## Mus musculus Il34, Interleukin-34

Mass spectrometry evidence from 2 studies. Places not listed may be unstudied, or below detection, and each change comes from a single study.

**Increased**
  pexidartinib (PLX3397) microglia depletion vs untreated control [cerebrospinal fluid of 3-month-old C57BL/6J mice]: 6.7x (n=9)

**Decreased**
  trametinib plus nintedanib (3 days) vs untreated [secreted proteins in concentrated culture supernatant of mouse 9091 pancreatic cancer cells]: quantified only in 9091 control (n=3)
  trametinib plus nintedanib (7 days) vs untreated [secreted proteins in concentrated culture supernatant of mouse 9091 pancreatic cancer cells]: quantified only in 9091 control (n=3)